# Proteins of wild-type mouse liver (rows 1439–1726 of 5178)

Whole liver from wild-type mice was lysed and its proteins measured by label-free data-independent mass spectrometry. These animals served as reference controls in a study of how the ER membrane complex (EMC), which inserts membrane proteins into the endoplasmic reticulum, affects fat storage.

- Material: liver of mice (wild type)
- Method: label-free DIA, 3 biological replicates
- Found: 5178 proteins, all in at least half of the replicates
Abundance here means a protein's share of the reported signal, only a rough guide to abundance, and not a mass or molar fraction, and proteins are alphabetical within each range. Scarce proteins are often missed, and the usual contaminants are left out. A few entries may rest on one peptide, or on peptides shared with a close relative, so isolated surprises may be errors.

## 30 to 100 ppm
{"Gene name": "Abca6", "Protein name": "ATP-binding cassette sub-family A member 6"}
{"Gene name": "Abcb7", "Protein name": "Iron-sulfur clusters transporter ABCB7, mitochondrial"}
{"Gene name": "Abcb9", "Protein name": "ABC-type oligopeptide transporter ABCB9"}
{"Gene name": "Abcf1", "Protein name": "ATP-binding cassette sub-family F member 1"}
{"Gene name": "Acot4", "Protein name": "Peroxisomal succinyl-coenzyme A thioesterase"}
{"Gene name": "Acot7", "Protein name": "Cytosolic acyl coenzyme A thioester hydrolase"}
{"Gene name": "Acp6", "Protein name": "Lysophosphatidic acid phosphatase type 6"}
{"Gene name": "Acsf3", "Protein name": "Malonate--CoA ligase ACSF3, mitochondrial"}
{"Gene name": "Acss3", "Protein name": "Acyl-CoA synthetase short-chain family member 3, mitochondrial"}
{"Gene name": "Actr1a/Actr1b", "Protein name": "Alpha-centractin"}
{"Gene name": "Adrm1", "Protein name": "Proteasomal ubiquitin receptor ADRM1"}
{"Gene name": "Adsl", "Protein name": "Adenylosuccinate lyase"}
{"Gene name": "Adss2", "Protein name": "Adenylosuccinate synthetase isozyme 2"}
{"Gene name": "Afg3l2", "Protein name": "Mitochondrial inner membrane m-AAA protease component AFG3L2"}
{"Gene name": "Aimp2", "Protein name": "Aminoacyl tRNA synthase complex-interacting multifunctional protein 2"}
{"Gene name": "Aldh16a1", "Protein name": "Aldehyde dehydrogenase family 16 member A1"}
{"Gene name": "Anpep", "Protein name": "Aminopeptidase N"}
{"Gene name": "Anxa2", "Protein name": "Annexin A2"}
{"Gene name": "Aox2", "Protein name": "Aldehyde oxidase 2"}
{"Gene name": "Ap1m1", "Protein name": "AP-1 complex subunit mu-1"}
{"Gene name": "Apip", "Protein name": "Methylthioribulose-1-phosphate dehydratase"}
{"Gene name": "Apmap", "Protein name": "Adipocyte plasma membrane-associated protein"}
{"Gene name": "Apoh", "Protein name": "Beta-2-glycoprotein 1"}
{"Gene name": "Aqp9", "Protein name": "Aquaporin-9"}
{"Gene name": "Arf5", "Protein name": "ADP-ribosylation factor 5"}
{"Gene name": "Arl1", "Protein name": "ADP-ribosylation factor-like protein 1"}
{"Gene name": "Arl6ip5", "Protein name": "PRA1 family protein 3"}
{"Gene name": "Arpc1a/Arpc1b", "Protein name": "Actin-related protein 2/3 complex subunit 1A"}
{"Gene name": "Asph", "Protein name": "Aspartyl/asparaginyl beta-hydroxylase"}
{"Gene name": "Atl3", "Protein name": "Atlastin-3"}
{"Gene name": "Atp11b/Atp11c", "Protein name": "Phospholipid-transporting ATPase IF"}
{"Gene name": "Atp5mc2", "Protein name": "ATP synthase F(0) complex subunit C2, mitochondrial"}
{"Gene name": "Atp6v1e1", "Protein name": "V-type proton ATPase subunit E 1"}
{"Gene name": "Bcl2l13", "Protein name": "Bcl-2-like protein 13"}
{"Gene name": "Blvra", "Protein name": "Biliverdin reductase A"}
{"Gene name": "Btd", "Protein name": "Biotinidase"}
{"Gene name": "Btf3", "Protein name": "Transcription factor BTF3"}
{"Gene name": "Btf3l4", "Protein name": "Transcription factor BTF3 homolog 4"}
{"Gene name": "Ca14", "Protein name": "Carbonic anhydrase 14"}
{"Gene name": "Ca2", "Protein name": "Carbonic anhydrase 2"}
{"Gene name": "Calm1/Calm2/Calm3", "Protein name": "Calmodulin-1"}
{"Gene name": "Capn2", "Protein name": "Calpain-2 catalytic subunit"}
{"Gene name": "Casp6", "Protein name": "Caspase-6"}
{"Gene name": "Cbx3/Cbx1", "Protein name": "Chromobox protein homolog 3"}
{"Gene name": "Ccdc47", "Protein name": "PAT complex subunit CCDC47"}
{"Gene name": "Cd36", "Protein name": "Platelet glycoprotein 4"}
{"Gene name": "Cdc37", "Protein name": "Hsp90 co-chaperone Cdc37"}
{"Gene name": "Cdipt", "Protein name": "CDP-diacylglycerol--inositol 3-phosphatidyltransferase"}
{"Gene name": "Cds2", "Protein name": "Phosphatidate cytidylyltransferase 2"}
{"Gene name": "Cdv3", "Protein name": "Protein CDV3"}
{"Gene name": "Clic1", "Protein name": "Chloride intracellular channel protein 1"}
{"Gene name": "Clic4", "Protein name": "Chloride intracellular channel protein 4"}
{"Gene name": "Clptm1", "Protein name": "Putative lipid scramblase CLPTM1"}
{"Gene name": "Clpx", "Protein name": "ATP-dependent clpX-like chaperone, mitochondrial"}
{"Gene name": "Cltb", "Protein name": "Clathrin light chain B"}
{"Gene name": "Coq6", "Protein name": "Ubiquinone biosynthesis monooxygenase COQ6, mitochondrial"}
{"Gene name": "Coq7", "Protein name": "NADPH-dependent 3-demethoxyubiquinone 3-hydroxylase, mitochondrial"}
{"Gene name": "Cox7c", "Protein name": "Cytochrome c oxidase subunit 7C, mitochondrial"}
{"Gene name": "Crk", "Protein name": "Adapter molecule crk"}
{"Gene name": "Cryl1", "Protein name": "Lambda-crystallin homolog"}
{"Gene name": "Cryzl2", "Protein name": "Quinone oxidoreductase-like protein 2"}
{"Gene name": "Csde1", "Protein name": "Cold shock domain-containing protein E1"}
{"Gene name": "Ctnnb1/Jup", "Protein name": "Catenin beta-1"}
{"Gene name": "Cyp2c55", "Protein name": "Cytochrome P450 2C55"}
{"Gene name": "Cyp3a25", "Protein name": "Cytochrome P450 3A25"}
{"Gene name": "Ddx6", "Protein name": "Probable ATP-dependent RNA helicase DDX6"}
{"Gene name": "Dera", "Protein name": "Deoxyribose-phosphate aldolase"}
{"Gene name": "Derl2", "Protein name": "Derlin-2"}
{"Gene name": "Dnm1/Dnm2", "Protein name": "Dynamin-1"}
{"Gene name": "Dpp7", "Protein name": "Dipeptidyl peptidase 2"}
{"Gene name": "Dpysl2", "Protein name": "Dihydropyrimidinase-related protein 2"}
{"Gene name": "Dtd2", "Protein name": "D-aminoacyl-tRNA deacylase 2"}
{"Gene name": "Dynll1/Dynll2", "Protein name": "Dynein light chain 1, cytoplasmic"}
{"Gene name": "Efhd2", "Protein name": "EF-hand domain-containing protein D2"}
{"Gene name": "Eif2a", "Protein name": "Eukaryotic translation initiation factor 2A"}
{"Gene name": "Eif3i", "Protein name": "Eukaryotic translation initiation factor 3 subunit I"}
{"Gene name": "Eif3l", "Protein name": "Eukaryotic translation initiation factor 3 subunit L"}
{"Gene name": "Eif3m", "Protein name": "Eukaryotic translation initiation factor 3 subunit M"}
{"Gene name": "Eif4a3", "Protein name": "Eukaryotic initiation factor 4A-III"}
{"Gene name": "Eif4g2", "Protein name": "Eukaryotic translation initiation factor 4 gamma 2"}
{"Gene name": "Elob", "Protein name": "Elongin-B"}
{"Gene name": "Eloc", "Protein name": "Elongin-C"}
{"Gene name": "Emb", "Protein name": "Embigin"}
{"Gene name": "Emc1", "Protein name": "ER membrane protein complex subunit 1"}
{"Gene name": "Enpep", "Protein name": "Glutamyl aminopeptidase"}
{"Gene name": "F2", "Protein name": "Prothrombin"}
{"Gene name": "Fads2", "Protein name": "Acyl-CoA 6-desaturase"}
{"Gene name": "FAM120A", "Protein name": "Constitutive coactivator of PPAR-gamma-like protein 1"}
{"Gene name": "Fdxr", "Protein name": "NADPH:adrenodoxin oxidoreductase, mitochondrial"}
{"Gene name": "Fermt2", "Protein name": "Fermitin family homolog 2"}
{"Gene name": "Gaa", "Protein name": "Lysosomal alpha-glucosidase"}
{"Gene name": "Galt", "Protein name": "Galactose-1-phosphate uridylyltransferase"}
{"Gene name": "Gars1", "Protein name": "Glycine--tRNA ligase"}
{"Gene name": "Gas2", "Protein name": "Growth arrest-specific protein 2"}
{"Gene name": "Gatd1", "Protein name": "Glutamine amidotransferase-like class 1 domain-containing protein 1"}
{"Gene name": "Gch1", "Protein name": "GTP cyclohydrolase 1"}
{"Gene name": "Gcn1", "Protein name": "Stalled ribosome sensor GCN1"}
{"Gene name": "Gda", "Protein name": "Guanine deaminase"}
{"Gene name": "Gfer", "Protein name": "FAD-linked sulfhydryl oxidase ALR"}
{"Gene name": "Gfm1", "Protein name": "Elongation factor G, mitochondrial"}
{"Gene name": "Ggact", "Protein name": "Gamma-glutamylaminecyclotransferase"}
{"Gene name": "Gimap4", "Protein name": "GTPase IMAP family member 4"}
{"Gene name": "Gna11", "Protein name": "Guanine nucleotide-binding protein subunit alpha-11"}
{"Gene name": "Gna13", "Protein name": "Guanine nucleotide-binding protein subunit alpha-13"}
{"Gene name": "Gnas", "Protein name": "Guanine nucleotide-binding protein G(s) subunit alpha isoforms short"}
{"Gene name": "Gnpnat1", "Protein name": "Glucosamine 6-phosphate N-acetyltransferase"}
{"Gene name": "Gps1", "Protein name": "COP9 signalosome complex subunit 1"}
{"Gene name": "Grn", "Protein name": "Progranulin"}
{"Gene name": "Gspt2/Gspt1", "Protein name": "Eukaryotic peptide chain release factor GTP-binding subunit ERF3B"}
{"Gene name": "H2-D1", "Protein name": "H-2 class I histocompatibility antigen, D-B alpha chain"}
{"Gene name": "Hdac1/Hdac2", "Protein name": "Histone deacetylase 1"}
{"Gene name": "Hdhd2", "Protein name": "Haloacid dehalogenase-like hydrolase domain-containing protein 2"}
{"Gene name": "Hnrnpul2", "Protein name": "Heterogeneous nuclear ribonucleoprotein U-like protein 2"}
{"Gene name": "Hspb8", "Protein name": "Heat shock protein beta-8"}
{"Gene name": "Idh3g", "Protein name": "Isocitrate dehydrogenase [NAD] subunit gamma 1, mitochondrial"}
{"Gene name": "Ifi35", "Protein name": "Interferon-induced 35 kDa protein homolog"}
{"Gene name": "Ilf3", "Protein name": "Interleukin enhancer-binding factor 3"}
{"Gene name": "Ilvbl", "Protein name": "2-hydroxyacyl-CoA lyase 2"}
{"Gene name": "Impdh2", "Protein name": "Inosine-5'-monophosphate dehydrogenase 2"}
{"Gene name": "Irgm1", "Protein name": "Immunity-related GTPase family M protein 1"}
{"Gene name": "Isca2", "Protein name": "Iron-sulfur cluster assembly 2 homolog, mitochondrial"}
{"Gene name": "Itpa", "Protein name": "Inosine triphosphate pyrophosphatase"}
{"Gene name": "Kcnrg", "Protein name": "Potassium channel regulatory protein"}
{"Gene name": "Kpna4/Kpna3", "Protein name": "Importin subunit alpha-3"}
{"Gene name": "Krtcap2", "Protein name": "Dolichyl-diphosphooligosaccharide--protein glycosyltransferase subunit KCP2"}
{"Gene name": "L2hgdh", "Protein name": "L-2-hydroxyglutarate dehydrogenase, mitochondrial"}
{"Gene name": "Lgals3bp", "Protein name": "Galectin-3-binding protein"}
{"Gene name": "Lima1", "Protein name": "LIM domain and actin-binding protein 1"}
{"Gene name": "Lmf1", "Protein name": "Lipase maturation factor 1"}
{"Gene name": "Lpgat1", "Protein name": "Acyl-CoA:lysophosphatidylglycerol acyltransferase 1"}
{"Gene name": "Lpp", "Protein name": "Lipoma-preferred partner homolog"}
{"Gene name": "Lrpap1", "Protein name": "Alpha-2-macroglobulin receptor-associated protein"}
{"Gene name": "Ltf", "Protein name": "Lactotransferrin"}
{"Gene name": "Lyrm4", "Protein name": "LYR motif-containing protein 4"}
{"Gene name": "M6pr", "Protein name": "Cation-dependent mannose-6-phosphate receptor"}
{"Gene name": "Magoh/Magohb", "Protein name": "Protein mago nashi homolog"}
{"Gene name": "Magt1", "Protein name": "Dolichyl-diphosphooligosaccharide--protein glycosyltransferase subunit MAGT1"}
{"Gene name": "Man1a1", "Protein name": "Mannosyl-oligosaccharide 1,2-alpha-mannosidase IA"}
{"Gene name": "Man2b1", "Protein name": "Lysosomal alpha-mannosidase"}
{"Gene name": "Mapk14/Mapk8/Mapk9", "Protein name": "Mitogen-activated protein kinase 14"}
{"Gene name": "Mapk15", "Protein name": "Mitogen-activated protein kinase 15"}
{"Gene name": "Mat2b", "Protein name": "Methionine adenosyltransferase 2 subunit beta"}
{"Gene name": "Matr3", "Protein name": "Matrin-3"}
{"Gene name": "Mia2", "Protein name": "Melanoma inhibitory activity protein 2"}
{"Gene name": "Mia3", "Protein name": "Transport and Golgi organization protein 1 homolog"}
{"Gene name": "Mpv17", "Protein name": "Mitochondrial inner membrane protein Mpv17"}
{"Gene name": "Mrc1", "Protein name": "Macrophage mannose receptor 1"}
{"Gene name": "Mri1", "Protein name": "Methylthioribose-1-phosphate isomerase"}
{"Gene name": "Mrpl24", "Protein name": "Large ribosomal subunit protein uL24m"}
{"Gene name": "Mrps26", "Protein name": "Small ribosomal subunit protein mS26"}
{"Gene name": "Msh6", "Protein name": "DNA mismatch repair protein Msh6"}
{"Gene name": "Msmo1", "Protein name": "Methylsterol monooxygenase 1"}
{"Gene name": "Mtap", "Protein name": "S-methyl-5'-thioadenosine phosphorylase"}
{"Gene name": "Mtres1", "Protein name": "Mitochondrial transcription rescue factor 1"}
{"Gene name": "Mtrex", "Protein name": "Exosome RNA helicase MTR4"}
{"Gene name": "Mtx2", "Protein name": "Metaxin-2"}
{"Gene name": "Myg1", "Protein name": "MYG1 exonuclease"}
{"Gene name": "Myh7b/Myh11/Myh10/…", "Protein name": "Myosin-7B"}
{"Gene name": "Myo18a", "Protein name": "Unconventional myosin-XVIIIa"}
{"Gene name": "Naa50", "Protein name": "N-alpha-acetyltransferase 50"}
{"Gene name": "Nans", "Protein name": "N-acetylneuraminate-9-phosphate synthase"}
{"Gene name": "Ncln", "Protein name": "BOS complex subunit NCLN"}
{"Gene name": "Ndufaf4", "Protein name": "NADH dehydrogenase [ubiquinone] 1 alpha subcomplex assembly factor 4"}
{"Gene name": "Nedd4", "Protein name": "E3 ubiquitin-protein ligase NEDD4"}
{"Gene name": "Nfu1", "Protein name": "NFU1 iron-sulfur cluster scaffold homolog, mitochondrial"}
{"Gene name": "Nomo1", "Protein name": "BOS complex subunit NOMO1"}
{"Gene name": "Nop58", "Protein name": "Nucleolar protein 58"}
{"Gene name": "Npepl1", "Protein name": "Probable aminopeptidase NPEPL1"}
{"Gene name": "Npepps", "Protein name": "Puromycin-sensitive aminopeptidase"}
{"Gene name": "Nras/Kras", "Protein name": "GTPase NRas"}
{"Gene name": "Nudt12", "Protein name": "NAD-capped RNA hydrolase NUDT12"}
{"Gene name": "Ociad1", "Protein name": "OCIA domain-containing protein 1"}
{"Gene name": "Ociad2", "Protein name": "OCIA domain-containing protein 2"}
{"Gene name": "Opa1", "Protein name": "Dynamin-like GTPase OPA1, mitochondrial"}
{"Gene name": "Ostf1", "Protein name": "Osteoclast-stimulating factor 1"}
{"Gene name": "Oxsm", "Protein name": "3-oxoacyl-[acyl-carrier-protein] synthase, mitochondrial"}
{"Gene name": "Oxsr1", "Protein name": "Serine/threonine-protein kinase OSR1"}
{"Gene name": "P01878", "Protein name": "Ig alpha chain C region"}
{"Gene name": "Pacsin2", "Protein name": "Protein kinase C and casein kinase substrate in neurons protein 2"}
{"Gene name": "Pacsin3", "Protein name": "Protein kinase C and casein kinase II substrate protein 3"}
{"Gene name": "Paqr9", "Protein name": "Membrane progesterone receptor epsilon"}
{"Gene name": "Pcbd2", "Protein name": "Pterin-4-alpha-carbinolamine dehydratase 2"}
{"Gene name": "Pdcd6", "Protein name": "Programmed cell death protein 6"}
{"Gene name": "Pdhx", "Protein name": "Pyruvate dehydrogenase protein X component, mitochondrial"}
{"Gene name": "Pdlim5", "Protein name": "PDZ and LIM domain protein 5"}
{"Gene name": "Pemt", "Protein name": "Phosphatidylethanolamine N-methyltransferase"}
{"Gene name": "Pepd", "Protein name": "Xaa-Pro dipeptidase"}
{"Gene name": "Pex14", "Protein name": "Peroxisomal membrane protein PEX14"}
{"Gene name": "Pex16", "Protein name": "Peroxisomal membrane protein PEX16"}
{"Gene name": "Pex5", "Protein name": "Peroxisomal targeting signal 1 receptor"}
{"Gene name": "Pfkl/Pfkm", "Protein name": "ATP-dependent 6-phosphofructokinase, liver type"}
{"Gene name": "Phka2", "Protein name": "Phosphorylase b kinase regulatory subunit alpha, liver isoform"}
{"Gene name": "Phyhd1", "Protein name": "Phytanoyl-CoA dioxygenase domain-containing protein 1"}
{"Gene name": "Picalm", "Protein name": "Phosphatidylinositol-binding clathrin assembly protein"}
{"Gene name": "Pid1", "Protein name": "PTB-containing, cubilin and LRP1-interacting protein"}
{"Gene name": "Pitpna/Pitpnb", "Protein name": "Phosphatidylinositol transfer protein alpha isoform"}
{"Gene name": "Pla2g12b", "Protein name": "Group XIIB secretory phospholipase A2-like protein"}
{"Gene name": "Plaa", "Protein name": "Phospholipase A-2-activating protein"}
{"Gene name": "Pmpca", "Protein name": "Mitochondrial-processing peptidase subunit alpha"}
{"Gene name": "Poldip2", "Protein name": "Polymerase delta-interacting protein 2"}
{"Gene name": "Ppcs", "Protein name": "Phosphopantothenate--cysteine ligase"}
{"Gene name": "Ppm1a", "Protein name": "Protein phosphatase 1A"}
{"Gene name": "Ppp1r7", "Protein name": "Protein phosphatase 1 regulatory subunit 7"}
{"Gene name": "Prkaca/Prkacb", "Protein name": "cAMP-dependent protein kinase catalytic subunit alpha"}
{"Gene name": "Prxl2b", "Protein name": "Prostamide/prostaglandin F synthase"}
{"Gene name": "Psmb8", "Protein name": "Proteasome subunit beta type-8"}
{"Gene name": "Psmd5", "Protein name": "26S proteasome non-ATPase regulatory subunit 5"}
{"Gene name": "Psmd6", "Protein name": "26S proteasome non-ATPase regulatory subunit 6"}
{"Gene name": "Ptrh2", "Protein name": "Peptidyl-tRNA hydrolase 2, mitochondrial"}
{"Gene name": "Pycr3", "Protein name": "Pyrroline-5-carboxylate reductase 3"}
{"Gene name": "Q8VE95", "Protein name": "UPF0598 protein C8orf82 homolog"}
{"Gene name": "Rab3d/Rap1a/Rap1b", "Protein name": "Ras-related protein Rab-3D"}
{"Gene name": "Rad23a/Rad23b", "Protein name": "UV excision repair protein RAD23 homolog A"}
{"Gene name": "Ranbp1", "Protein name": "Ran-specific GTPase-activating protein"}
{"Gene name": "Rbbp4/Rbbp7", "Protein name": "Histone-binding protein RBBP4"}
{"Gene name": "Rbp1", "Protein name": "Retinol-binding protein 1"}
{"Gene name": "Rmdn2", "Protein name": "Regulator of microtubule dynamics protein 2"}
{"Gene name": "Rtn3", "Protein name": "Reticulon-3"}
{"Gene name": "RTRAF", "Protein name": "RNA transcription, translation and transport factor protein"}
{"Gene name": "Samhd1", "Protein name": "Deoxynucleoside triphosphate triphosphohydrolase SAMHD1"}
{"Gene name": "Sarnp", "Protein name": "SAP domain-containing ribonucleoprotein"}
{"Gene name": "Scarb1", "Protein name": "Scavenger receptor class B member 1"}
{"Gene name": "Scly", "Protein name": "Selenocysteine lyase"}
{"Gene name": "Sdf2l1", "Protein name": "Stromal cell-derived factor 2-like protein 1"}
{"Gene name": "Selenof", "Protein name": "Selenoprotein F"}
{"Gene name": "Sephs1", "Protein name": "Selenide, water dikinase 1"}
{"Gene name": "Septin2", "Protein name": "Septin-2"}
{"Gene name": "Septin7", "Protein name": "Septin-7"}
{"Gene name": "Septin9", "Protein name": "Septin-9"}
{"Gene name": "Serpinb6", "Protein name": "Serpin B6"}
{"Gene name": "Setd3", "Protein name": "Actin-histidine N-methyltransferase"}
{"Gene name": "Sf1", "Protein name": "Splicing factor 1"}
{"Gene name": "Sf3a1", "Protein name": "Splicing factor 3A subunit 1"}
{"Gene name": "Sgta", "Protein name": "Small glutamine-rich tetratricopeptide repeat-containing protein alpha"}
{"Gene name": "Sh3bgrl", "Protein name": "Adapter Sh3bgrl"}
{"Gene name": "Slc16a1", "Protein name": "Monocarboxylate transporter 1"}
{"Gene name": "Slc31a1", "Protein name": "High affinity copper uptake protein 1"}
{"Gene name": "Slc38a4", "Protein name": "Sodium-coupled neutral amino acid transporter 4"}
{"Gene name": "Slc67a1", "Protein name": "Solute carrier family 22 member 18"}
{"Gene name": "Slc6a12", "Protein name": "Sodium- and chloride-dependent betaine transporter"}
{"Gene name": "Slc6a13", "Protein name": "Sodium- and chloride-dependent GABA transporter 2"}
{"Gene name": "Snrnp70", "Protein name": "U1 small nuclear ribonucleoprotein 70 kDa"}
{"Gene name": "Snx5", "Protein name": "Sorting nexin-5"}
{"Gene name": "Srp54", "Protein name": "Signal recognition particle subunit SRP54"}
{"Gene name": "Srp9", "Protein name": "Signal recognition particle 9 kDa protein"}
{"Gene name": "Srpra", "Protein name": "Signal recognition particle receptor subunit alpha"}
{"Gene name": "Ssbp1", "Protein name": "Single-stranded DNA-binding protein, mitochondrial"}
{"Gene name": "Stard5", "Protein name": "StAR-related lipid transfer protein 5"}
{"Gene name": "Stat2", "Protein name": "Signal transducer and activator of transcription 2"}
{"Gene name": "Steap4", "Protein name": "Metalloreductase STEAP4"}
{"Gene name": "Strap", "Protein name": "Serine-threonine kinase receptor-associated protein"}
{"Gene name": "Sts", "Protein name": "Steryl-sulfatase"}
{"Gene name": "Sult1b1", "Protein name": "Sulfotransferase 1B1"}
{"Gene name": "Synj2bp", "Protein name": "Synaptojanin-2-binding protein"}
{"Gene name": "Taco1", "Protein name": "Translational activator of cytochrome c oxidase 1"}
{"Gene name": "Tbcel", "Protein name": "Tubulin-specific chaperone cofactor E-like protein"}
{"Gene name": "Timm17b", "Protein name": "Mitochondrial import inner membrane translocase subunit Tim17-B"}
{"Gene name": "Timm23", "Protein name": "Mitochondrial import inner membrane translocase subunit Tim23"}
{"Gene name": "Timm50", "Protein name": "Mitochondrial import inner membrane translocase subunit TIM50"}
{"Gene name": "Tm9sf3", "Protein name": "Transmembrane 9 superfamily member 3"}
{"Gene name": "Tm9sf4", "Protein name": "Transmembrane 9 superfamily member 4"}
{"Gene name": "Tmem11", "Protein name": "Transmembrane protein 11, mitochondrial"}
{"Gene name": "Tmem135", "Protein name": "Transmembrane protein 135"}
{"Gene name": "Tmpo", "Protein name": "Lamina-associated polypeptide 2, isoforms beta/delta/epsilon/gamma"}
{"Gene name": "Tmprss13", "Protein name": "Transmembrane protease serine 13"}
{"Gene name": "Tpd52l2", "Protein name": "Tumor protein D54"}
{"Gene name": "Tram1", "Protein name": "Translocating chain-associated membrane protein 1"}
{"Gene name": "Trnt1", "Protein name": "CCA tRNA nucleotidyltransferase 1, mitochondrial"}
{"Gene name": "Tspo", "Protein name": "Translocator protein"}
{"Gene name": "Ttc36", "Protein name": "Tetratricopeptide repeat protein 36"}
{"Gene name": "Txnrd2/Txnrd1", "Protein name": "Thioredoxin reductase 2, mitochondrial"}
{"Gene name": "U2af1", "Protein name": "Splicing factor U2AF 35 kDa subunit"}
{"Gene name": "U2af2", "Protein name": "Splicing factor U2AF 65 kDa subunit"}
{"Gene name": "Ube2i", "Protein name": "SUMO-conjugating enzyme UBC9"}
{"Gene name": "Ubqln1", "Protein name": "Ubiquilin-1"}
{"Gene name": "Uchl3", "Protein name": "Ubiquitin carboxyl-terminal hydrolase isozyme L3"}
{"Gene name": "Uchl5", "Protein name": "Ubiquitin carboxyl-terminal hydrolase isozyme L5"}
{"Gene name": "Umps", "Protein name": "Uridine 5'-monophosphate synthase"}
{"Gene name": "Urad", "Protein name": "2-oxo-4-hydroxy-4-carboxy-5-ureidoimidazoline decarboxylase"}
{"Gene name": "Usp10", "Protein name": "Ubiquitin carboxyl-terminal hydrolase 10"}
{"Gene name": "Usp15", "Protein name": "Ubiquitin carboxyl-terminal hydrolase 15"}
{"Gene name": "Vat1", "Protein name": "Synaptic vesicle membrane protein VAT-1 homolog"}
{"Gene name": "Vps29", "Protein name": "Vacuolar protein sorting-associated protein 29"}
{"Gene name": "Vps4b/Vps4a", "Protein name": "Vacuolar protein sorting-associated protein 4B"}
{"Gene name": "Vtn", "Protein name": "Vitronectin"}
{"Gene name": "Wars1", "Protein name": "Tryptophan--tRNA ligase, cytoplasmic"}
{"Gene name": "Ywhah", "Protein name": "14-3-3 protein eta"}
{"Gene name": "Zfyve1", "Protein name": "Zinc finger FYVE domain-containing protein 1"}